trip-4, ASC-1 in Caenorhabditis elegans [G5EDK1]

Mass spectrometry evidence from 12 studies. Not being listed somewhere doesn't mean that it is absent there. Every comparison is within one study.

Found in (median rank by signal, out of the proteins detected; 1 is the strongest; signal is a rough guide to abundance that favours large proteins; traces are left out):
- adult worm  no. 930 of 2100 (1 study)
- whole organism  no. 2300 of 4200 (2 studies, 2200 to 2300)
- whole animal  no. 2800 of 5200 (2 studies, 2500 to 3100)
- whole body  no. 2900 of 5100 (3 studies, 2800 to 3600)
- young adult  no. 3200 of 5200 (2 studies, 2800 to 3600)

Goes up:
- adult day 10 vs adult day 1 — single whole adult Caenorhabditis elegans worms — 2.9-fold (n=10)
- adult day 5 vs adult day 1 — single whole adult Caenorhabditis elegans worms — 2.3-fold (n=11)
- added Hsp16.2 vs no added chaperone — insoluble fraction of lysate from non-synchronized hsp-17 deletion Caenorhabditis elegans heated at 37 °C — quantified only in plus Hsp16.2 (n=4)
- day 15 vs day 1 of adulthood, wild type — whole adult C. elegans worms — 2.5-fold (n=4)

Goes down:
- mobility class C vs mobility class A — single whole aged Caenorhabditis elegans worms — 2.7-fold (n=10)
- mobility class C vs mobility class B — single whole aged Caenorhabditis elegans worms — 4.4-fold (n=10)